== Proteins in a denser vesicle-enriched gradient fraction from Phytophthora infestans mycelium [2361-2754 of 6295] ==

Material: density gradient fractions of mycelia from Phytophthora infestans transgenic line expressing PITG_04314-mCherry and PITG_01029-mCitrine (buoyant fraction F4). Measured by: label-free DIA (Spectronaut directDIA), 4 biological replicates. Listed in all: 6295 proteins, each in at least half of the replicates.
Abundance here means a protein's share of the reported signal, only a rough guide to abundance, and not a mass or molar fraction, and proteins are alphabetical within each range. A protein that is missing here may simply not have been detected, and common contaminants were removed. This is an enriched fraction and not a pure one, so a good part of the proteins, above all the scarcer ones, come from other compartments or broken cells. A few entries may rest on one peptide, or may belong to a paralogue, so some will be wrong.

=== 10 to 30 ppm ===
- PITG_00011 (conserved hypothetical protein)
- PITG_00052 (periodic tryptophan protein 2)
- PITG_00155 (conserved hypothetical protein)
- PITG_00221 (tryptophan synthase, putative)
- PITG_00226 (kinesin-like protein)
- PITG_00254 (mitogen-activated protein kinase, putative)
- PITG_00264 (Delta(3,5)-Delta(2,4)-dienoyl-CoA isomerase, putative)
- PITG_00350 (COP9 signalosome complex subunit 1, putative)
- PITG_00390 (conserved hypothetical protein)
- PITG_00395 (cathepsin B, cysteine protease family C01A, putative)
- PITG_00448 (tRNA (cytosine-5-)-methyltransferase NSUN2, putative)
- PITG_00450 (conserved hypothetical protein)
- PITG_00457 (conserved hypothetical protein)
- PITG_00499 (ATP-dependent RNA helicase dbp4, putative)
- PITG_00506 (syntaxin 7-like protein)
- PITG_00664 (conserved hypothetical protein)
- PITG_00709 (conserved hypothetical protein)
- PITG_00720 (acetyl-coenzyme A synthetase)
- PITG_00791 (DEAD/DEAH box RNA helicase, putative)
- PITG_00828 (phosphatidylinositol kinase (PIK-5))
- PITG_00880 (conserved hypothetical protein)
- PITG_00899 (prefoldin subunit 3, putative)
- PITG_00938 (conserved hypothetical protein)
- PITG_00960 (conserved hypothetical protein)
- PITG_01049 (conserved hypothetical protein)
- PITG_01119 (conserved hypothetical protein)
- PITG_01131 (conserved hypothetical protein)
- PITG_01180 (cell division protein ftsZ)
- PITG_01195 (aspartate aminotransferase, putative)
- PITG_01233 (transmembrane protein, putative)
- PITG_01279 (conserved hypothetical protein)
- PITG_01292 (conserved hypothetical protein)
- PITG_01353 (UDP-N-acetylglucosamine transferase subunit, putative)
- PITG_01358 (conserved hypothetical protein)
- PITG_01389 (proteasome subunit beta type-5, putative)
- PITG_01395 (glycoside hydrolase, putative)
- PITG_01397 (glycoside hydrolase, putative)
- PITG_01412 (Mitochondrial Tricarboxylate Carrier (MTC) Family)
- PITG_01480 (CBL-interacting serine/threonine-protein kinase, putative)
- PITG_01559 (conserved hypothetical protein)
- PITG_01569 (nardilysin, putative)
- PITG_01588 (conserved hypothetical protein)
- PITG_01592 (conserved hypothetical protein)
- PITG_01663 (conserved hypothetical protein)
- PITG_01682 (conserved hypothetical protein)
- PITG_01689 (hydroxyacylglutathione hydrolase, putative)
- PITG_01768 (DAHP synthase)
- PITG_01770 (leukocyte receptor cluster member 8)
- PITG_01788 (ubiquitin activating enzyme, E1 family, putative)
- PITG_01817 (conserved hypothetical protein)
- PITG_01823 (conserved hypothetical protein)
- PITG_01839 (4-coumarate-CoA ligase, putative)
- PITG_01919 (Mitochondrial Carrier (MC) Family)
- PITG_01932 (conserved hypothetical protein)
- PITG_01982 (conserved hypothetical protein)
- PITG_02010 (conserved hypothetical protein)
- PITG_02016 (integrator complex subunit, putative)
- PITG_02114 (aspartyl aminopeptidase, putative)
- PITG_02115 (propionyl-CoA carboxylase beta chain, mitochondrial precursor)
- PITG_02162 (ATP-dependent Clp protease ATP-binding subunit clpX)
- PITG_02211 (UV excision repair protein RAD23)
- PITG_02265 (conserved hypothetical protein)
- PITG_02327 (conserved hypothetical protein)
- PITG_02343 (kinesin-like protein)
- PITG_02349 (conserved hypothetical protein)
- PITG_02446 (cyclin-dependent kinase, putative)
- PITG_02491 (conserved hypothetical protein)
- PITG_02493 (eukaryotic translation initiation factor 1b, putative)
- PITG_02521 (conserved hypothetical protein)
- PITG_02524 (conserved hypothetical protein)
- PITG_02529 (protein kinase, putative)
- PITG_02536 (U3 small nucleolar RNA-associated protein 18)
- PITG_02561 (ubiquitin-specific protease, putative)
- PITG_02582 (C2 domain-containing protein, putative)
- PITG_02588 (conserved hypothetical protein)
- PITG_02593 (U3 small nucleolar ribonucleoprotein, putative)
- PITG_02598 (conserved hypothetical protein)
- PITG_02640 (conserved hypothetical protein)
- PITG_02662 (ubiquitin family protein, putative)
- PITG_02663 (conserved hypothetical protein)
- PITG_02741 (glutaredoxin)
- PITG_02744 (conserved hypothetical protein)
- PITG_02745 (casein kinase II subunit beta)
- PITG_02754 (conserved hypothetical protein)
- PITG_02755 (structural maintenance of chromosomes protein 5, putative)
- PITG_02762 (protein kinase, putative)
- PITG_02846 (para-hydroxybenzoate-polyprenyltransferase, putative)
- PITG_02857 (L-allo-threonine aldolase)
- PITG_02906 (conserved hypothetical protein)
- PITG_03038 (Major Facilitator Superfamily (MFS))
- PITG_03058 (cytochrome P450, putative)
- PITG_03095 (carbohydrate-binding protein, putative)
- PITG_03142 (hsp90-like protein)
- PITG_03157 (DEAD/DEAH box RNA helicase, putative)
- PITG_03179 (conserved hypothetical protein)
- PITG_03288 (myosin-like protein)
- PITG_03300 (U4/U6 small nuclear ribonucleoprotein Prp31)
- PITG_03347 (ribonucleoside-diphosphate reductase small chain)
- PITG_03351 (DNA mismatch repair protein Msh6, putative)
- PITG_03390 (WD domain-containing protein, putative)
- PITG_03409 (serine protease family S10, putative)
- PITG_03411 (lysosomal beta glucosidase, putative)
- PITG_03417 (Mitochondrial Carrier (MC) Family)
- PITG_03445 (Holliday junction ATP-dependent DNA helicase ruvB)
- PITG_03459 (COP9 signalosome complex subunit, putative)
- PITG_03532 (conserved hypothetical protein)
- PITG_03582 (serine protease family S01B, putative)
- PITG_03596 (conserved hypothetical protein)
- PITG_03653 (protein phosphatase 2)
- PITG_03710 (strumpellin, putative)
- PITG_03740 (P-type ATPase (P-ATPase) Superfamily)
- PITG_03813 (tripeptidyl-peptidase, putative)
- PITG_03924 (alcohol dehydrogenase, putative)
- PITG_03927 (conserved hypothetical protein)
- PITG_03969 (conserved hypothetical protein)
- PITG_03970 (conserved hypothetical protein)
- PITG_04002 (conserved hypothetical protein)
- PITG_04248 (NPP1-like protein)
- PITG_04382 (50S ribosomal protein L27)
- PITG_04425 (ubiquitin-conjugating enzyme E2, putative)
- PITG_04452 (H - or Na -translocating F-type, V-type and A-type ATPase (F-ATPase) Superfamily)
- PITG_04506 (protein kinase)
- PITG_04530 (conserved hypothetical protein)
- PITG_04601 (phosphoadenosine phosphosulfate reductase)
- PITG_04627 (myosin-like protein)
- PITG_04638 (conserved hypothetical protein)
- PITG_04680 (phosphoinositol transporter)
- PITG_04842 (conserved hypothetical protein)
- PITG_04851 (arginase)
- PITG_04889 (conserved hypothetical protein)
- PITG_04910 (serine/threonine protein kinase)
- PITG_05126 (splicing factor 3A subunit, putative)
- PITG_05140 (L-threonine 3-dehydrogenase, putative)
- PITG_05177 (conserved hypothetical protein)
- PITG_05198 (conserved hypothetical protein)
- PITG_05227 (conserved hypothetical protein)
- PITG_05289 (conserved hypothetical protein)
- PITG_05332 (Voltage-gated Ion Channel (VIC) Superfamily)
- PITG_05356 (maleylacetoacetate isomerase)
- PITG_05450 (conserved hypothetical protein)
- PITG_05469 (conserved hypothetical protein)
- PITG_05479 (ubiquitin-activating enzyme (E1), putative)
- PITG_05497 (conserved hypothetical protein)
- PITG_05500 (conserved hypothetical protein)
- PITG_05506 (conserved hypothetical protein)
- PITG_05517 (regulatory-associated protein of mTOR)
- PITG_05585 (DNA polymerase subunit alpha B, putative)
- PITG_05601 (conserved hypothetical protein)
- PITG_05630 (U3 small nucleolar ribonucleoprotein protein IMP4)
- PITG_05635 (conserved hypothetical protein)
- PITG_05649 (glutamyl-tRNA synthetase, putative)
- PITG_05685 (transcription elongation factor SPT5, putative)
- PITG_05796 (ribosomal RNA-processing protein, putative)
- PITG_05850 (pterin-4-alpha-carbinolamine dehydratase)
- PITG_05938 (conserved hypothetical protein)
- PITG_05967 (conserved hypothetical protein)
- PITG_06048 (eukaryotic initiation factor 4A-III, putative)
- PITG_06119 (conserved hypothetical protein)
- PITG_06256 (conserved hypothetical protein)
- PITG_06274 (ubiquitin-specific protease, putative)
- PITG_06285 (conserved hypothetical protein)
- PITG_06324 (hypothetical protein)
- PITG_06369 (myosin-like protein)
- PITG_06429 (HECT E3 ubiquitin ligase, putative)
- PITG_06437 (enoyl-CoA hydratase/isomerase family, putative)
- PITG_06478 (secreted RxLR effector peptide protein, putative)
- PITG_06570 (long-chain-fatty-acid-CoA ligase, putative)
- PITG_06577 (conserved hypothetical protein)
- PITG_06631 (conserved hypothetical protein)
- PITG_06637 (Drug/Metabolite Transporter (DMT) Superfamily)
- PITG_06660 (peroxisome biogenesis factor, putative)
- PITG_06759 (conserved hypothetical protein)
- PITG_06765 (conserved hypothetical protein)
- PITG_06868 (RNA-binding protein, putative)
- PITG_06871 (ankyrin-like protein)
- PITG_06891 (S-formylglutathione hydrolase, putative)
- PITG_06895 (conserved hypothetical protein)
- PITG_06899 (conserved hypothetical protein)
- PITG_06976 (conserved hypothetical protein)
- PITG_06991 (FHA domain-interacting nucleolar phosphoprotein, putative)
- PITG_07008 (conserved hypothetical protein)
- PITG_07055 (ribosomal protein S6 kinase, putative)
- PITG_07062 (aspartyl/glutamyl-tRNA(Asn/Gln) amidotransferase subunit B)
- PITG_07093 (conserved hypothetical protein)
- PITG_07110 (cleavage and polyadenylation specificity factor subunit 3)
- PITG_07210 (protein kinase)
- PITG_07230 (HECT E3 ubiquitin ligase, putative)
- PITG_07275 (conserved hypothetical protein)
- PITG_07279 (transmembrane protein, putative)
- PITG_07349 (gamma-glutamyl hydrolase, putative)
- PITG_07380 (glutamate synthase, putative)
- PITG_07411 (conserved hypothetical protein)
- PITG_07422 (conserved hypothetical protein)
- PITG_07626 (conserved hypothetical protein)
- PITG_07716 (ATP-binding Cassette (ABC) Superfamily)
- PITG_07868 (conserved hypothetical protein)
- PITG_07926 (glycoprotein-N-acetylgalactosamine 3-beta-galactosyltransferase, putative)
- PITG_08048 (conserved hypothetical protein)
- PITG_08210 (proteasome subunit beta type-3, putative)
- PITG_08237 (histone deacetylase, putative)
- PITG_08316 (ATP-dependent RNA helicase, putative)
- PITG_08376 (conserved hypothetical protein)
- PITG_08435 (glycoside hydrolase, putative)
- PITG_08440 (tRNA (uracil-5-)-methyltransferase)
- PITG_08469 (conserved hypothetical protein)
- PITG_08514 (conserved hypothetical protein)
- PITG_08566 (conserved hypothetical protein)
- PITG_08601 (conserved hypothetical protein)
- PITG_08607 (conserved hypothetical protein)
- PITG_08611 (cell 5A endo-1,4-betaglucanase, putative)
- PITG_08626 (conserved hypothetical protein)
- PITG_08674 (conserved hypothetical protein)
- PITG_08740 (conserved hypothetical protein)
- PITG_08793 (conserved hypothetical protein)
- PITG_08804 (metalloprotease family M01, putative)
- PITG_08834 (ribosomal protein L37e, putative)
- PITG_08880 (ADP-ribosylation factor family)
- PITG_08896 (conserved hypothetical protein)
- PITG_08898 (protein kinase, putative)
- PITG_08901 (protein kinase, putative)
- PITG_08964 (Mitochondrial Carrier (MC) Family)
- PITG_08992 (conserved hypothetical protein)
- PITG_09131 (conserved hypothetical protein)
- PITG_09241 (conserved hypothetical protein)
- PITG_09247 (neurobeachin-like protein)
- PITG_09251 (conserved hypothetical protein)
- PITG_09360 (conserved hypothetical protein)
- PITG_09415 (ethanolamine kinase, putative)
- PITG_09430 (trafficking protein particle complex subunit 2, putative)
- PITG_09437 (conserved hypothetical protein)
- PITG_09453 (conserved hypothetical protein)
- PITG_09462 (conserved hypothetical protein)
- PITG_09564 (vacuolar protein sorting-associated protein 41)
- PITG_09566 (inositol monophosphatase, putative)
- PITG_09724 (conserved hypothetical protein)
- PITG_09783 (conserved hypothetical protein)
- PITG_09828 (U6 snRNA-associated Sm-like protein LSm3, putative)
- PITG_09835 (COP9 signalosome complex subunit, putative)
- PITG_09873 (pre-mRNA-splicing factor SPF27, putative)
- PITG_09939 (conserved hypothetical protein)
- PITG_09986 (conserved hypothetical protein)
- PITG_09996 (conserved hypothetical protein)
- PITG_10051 (conserved hypothetical protein)
- PITG_10052 (choline/Carnitine O-acyltransferase, putative)
- PITG_10134 (signal peptide peptidase-like, aspartyl protease family A22B, putative)
- PITG_10450 (protein kinase, putative)
- PITG_10482 (pre-mRNA-splicing factor 18, putative)
- PITG_10543 (conserved hypothetical protein)
- PITG_10723 (conserved hypothetical protein)
- PITG_10729 (conserved hypothetical protein)
- PITG_10828 (conserved hypothetical protein)
- PITG_10850 (hormone-sensitive lipase, putative)
- PITG_10881 (kinesin-like protein)
- PITG_10932 (dipeptidyl peptidase, putative)
- PITG_10973 (conserved hypothetical protein)
- PITG_10994 (mitochondrial inner membrane protease subunit, putative)
- PITG_11011 (conserved hypothetical protein)
- PITG_11029 (conserved hypothetical protein)
- PITG_11126 (conserved hypothetical protein)
- PITG_11139 (P-type ATPase (P-ATPase) Superfamily)
- PITG_11158 (pre-mRNA-splicing factor SYF1-like protein)
- PITG_11170 (histone-binding protein RBBP4)
- PITG_11426 (conserved hypothetical protein)
- PITG_11764 (conserved hypothetical protein)
- PITG_11926 (glu/Leu/Phe/Val dehydrogenase family, putative)
- PITG_11963 (ATP-binding Cassette (ABC) Superfamily)
- PITG_12072 (CRN domain-containing protein-containing protein)
- PITG_12106 (CDP-alcohol phosphatidyltransferase, putative)
- PITG_12140 (peroxisomal Lon protease)
- PITG_12225 (nucleolar complex protein 3)
- PITG_12308 (conserved hypothetical protein)
- PITG_12310 (conserved hypothetical protein)
- PITG_12463 (cleavage induced conserved hypothetical protein)
- PITG_12468 (Amino Acid/Auxin Permease (AAAP) Family)
- PITG_12526 (conserved hypothetical protein)
- PITG_12545 (croquemort-like mating protein M82, putative)
- PITG_12575 (autophagocytosis associated protein, putative)
- PITG_12839 (conserved hypothetical protein)
- PITG_12876 (RNA-binding protein, putative)
- PITG_12892 (thioredoxin-like protein, putative)
- PITG_12919 (conserved hypothetical protein)
- PITG_12984 (conserved hypothetical protein)
- PITG_13064 (conserved hypothetical protein)
- PITG_13202 (zinc transporter, putative)
- PITG_13245 (glycerophosphodiesterase, putative)
- PITG_13268 (p21-activated protein kinase-interacting protein, putative)
- PITG_13284 (conserved hypothetical protein)
- PITG_13300 (RNA-binding protein NOB1)
- PITG_13344 (Cytochrome Oxidase Biogenesis (Oxa1) Family)
- PITG_13392 (conserved hypothetical protein)
- PITG_13437 (metalloprotease family M16C, putative)
- PITG_13488 (serine protease family S08A, putative)
- PITG_13551 (creatine kinase, mitochondrial precursor)
- PITG_13618 (WD repeat protein pop3)
- PITG_13625 (conserved hypothetical protein)
- PITG_13651 (conserved hypothetical protein)
- PITG_13716 (conserved hypothetical protein)
- PITG_13729 (conserved hypothetical protein)
- PITG_13757 (conserved hypothetical protein)
- PITG_13758 (conserved hypothetical protein)
- PITG_13849 (GDP-mannose transporter, putative)
- PITG_13912 (conserved hypothetical protein)
- PITG_13927 (conserved hypothetical protein)
- PITG_13972 (U6 snRNA-associated Sm-like protein LSm6, putative)
- PITG_13980 (ARP2/3 complex 20 kDa subunit)
- PITG_13991 (nicotinate phosphoribosyltransferase, putative)
- PITG_13997 (serine/threonine protein kinase)
- PITG_14131 (conserved hypothetical protein)
- PITG_14156 (protein kinase, putative)
- PITG_14399 (pre-mRNA-processing factor, putative)
- PITG_14469 (conserved hypothetical protein)
- PITG_14584 (microtubule -associated protein EB1)
- PITG_14610 (conserved hypothetical protein)
- PITG_14743 (conserved hypothetical protein)
- PITG_14806 (trafficking protein particle complex subunit, putative)
- PITG_14817 (conserved hypothetical protein)
- PITG_14903 (conserved hypothetical protein)
- PITG_14914 (conserved hypothetical protein)
- PITG_15076 (methylmalonate semialdehyde dehydrogenase)
- PITG_15212 (conserved hypothetical protein)
- PITG_15267 (phospholipid-transporting ATPase, putative)
- PITG_15467 (conserved hypothetical protein)
- PITG_15571 (Mitochondrial Carrier (MC) Family)
- PITG_15623 (nucampholin)
- PITG_15639 (hypothetical protein)
- PITG_15653 (small nuclear ribonucleoprotein G)
- PITG_15749 (conserved hypothetical protein)
- PITG_15784 (polyadenylate-binding protein 2)
- PITG_15906 (DNA repair protein RAD51)
- PITG_15923 (conserved hypothetical protein)
- PITG_15958 (serine protease family S33, putative)
- PITG_15970 (tau-tubulin kinase, putative)
- PITG_16014 (conserved hypothetical protein)
- PITG_16312 (vacuolar protein sorting-associated protein 53)
- PITG_16318 (transmembrane protein, putative)
- PITG_16344 (conserved hypothetical protein)
- PITG_16360 (lysosomal Pro-X carboxypeptidase, putative)
- PITG_16453 (conserved hypothetical protein)
- PITG_16618 (Crinkler (CRN) family protein)
- PITG_16732 (conserved hypothetical protein)
- PITG_16733 (conserved hypothetical protein)
- PITG_16833 (conserved hypothetical protein)
- PITG_16854 (conserved hypothetical protein)
- PITG_16938 (conserved hypothetical protein)
- PITG_16940 (tRNA guanosine-2'-O-methyltransferase, putative)
- PITG_17084 (DEAD/DEAH box RNA helicase, putative)
- PITG_17136 (Rab8 family GTPase, putative)
- PITG_17282 (conserved hypothetical protein)
- PITG_17292 (protein kinase)
- PITG_17360 (12-oxophytodienoate reductase, putative)
- PITG_17361 (mitogen-activated protein kinase, putative)
- PITG_17383 (hsp70-like protein)
- PITG_17480 (sodium-coupled neutral amino acid transporter, putative)
- PITG_17709 (conserved hypothetical protein)
- PITG_17717 (nuclear migration protein nudC, putative)
- PITG_17726 (conserved hypothetical protein)
- PITG_17727 (conserved hypothetical protein)
- PITG_17834 (phospholipid hydroperoxide glutathione peroxidase, putative)
- PITG_17990 (cell division protein kinase, putative)
- PITG_17995 (conserved hypothetical protein)
- PITG_18045 (protein kinase, putative)
- PITG_18129 (cyclin-Y-like protein)
- PITG_18167 (conserved hypothetical protein)
- PITG_18279 (conserved hypothetical protein)
- PITG_18299 (oxidoreductase family, putative)
- PITG_18441 (vacuolar membrane-associated protein, putative)
- PITG_18509 (exosome complex exonuclease RRP44, putative)
- PITG_18974 (conserved hypothetical protein)
- PITG_19045 (conserved hypothetical protein)
- PITG_19220 (conserved hypothetical protein)
- PITG_19247 (atlastin-like protein)
- PITG_19257 (calcineurin-like phosphoesterase, putative)
- PITG_19441 (ATP-binding Cassette (ABC) Superfamily)
- PITG_19469 (conserved hypothetical protein)
- PITG_19590 (conserved hypothetical protein)
- PITG_19639 (conserved hypothetical protein)
- PITG_19672 (hypothetical protein)
- PITG_19737 (3-mercaptopyruvate sulfurtransferase, putative)
- PITG_19767 (ATP-dependent Clp protease proteolytic subunit, putative)
- PITG_19993 (GMP synthase)
- PITG_20041 (conserved hypothetical protein)
- PITG_20105 (putative methyltransferase, putative)
- PITG_20206 (ADP-ribosylation factor family)
- PITG_20281 (GTP-dependent nucleic acid-binding protein engD)
- PITG_20593 (conserved hypothetical protein)
- PITG_21185 (RPS6 protein kinase)
- PITG_21277 (conserved hypothetical protein)
- PITG_21278 (isochorismatase, putative)
- PITG_21523 (cytochrome P450, putative)
- PITG_21524 (cytochrome P450, putative)
- PITG_21601 (conserved hypothetical protein)
- PITG_21661 (eukaryotic initiation factor 4E, putative)
- PITG_22472 (conserved hypothetical protein)
- PITG_22946 (acyl-protein thioesterase, putative)